Title: NDUFA8, NADH dehydrogenase [ubiquinone] 1 alpha subcomplex subunit 8, Gallus gallus

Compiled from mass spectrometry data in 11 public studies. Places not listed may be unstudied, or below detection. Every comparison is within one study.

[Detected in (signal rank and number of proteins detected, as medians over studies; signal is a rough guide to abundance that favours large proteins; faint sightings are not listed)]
  chondrogenic micromass culture — no. 550 of 5900 (1 study)
  liver — no. 600 of 3300 (2 studies, 580 to 620)
  midbrain — no. 880 of 5800 (1 study)
  breast muscle — no. 680 of 1300 (1 study)
  brain — no. 1700 of 6300 (1 study)
  bursa of Fabricius (Gallus gallus with Reticuloendotheliosis virus) — no. 2400 of 5600 (1 study)
  DT40 cells — no. 2300 of 5100 (2 studies, 1800 to 2800)

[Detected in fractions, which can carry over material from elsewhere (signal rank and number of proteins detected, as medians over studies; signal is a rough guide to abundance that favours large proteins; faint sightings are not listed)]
  pectoralis major muscle, sarcoplasmic reticulum — no. 370 of 1700 (1 study)

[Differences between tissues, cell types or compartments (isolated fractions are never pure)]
  migrasomes (trypsin) vs cell body — Gallus gallus embryo cells — 3× higher (n=2)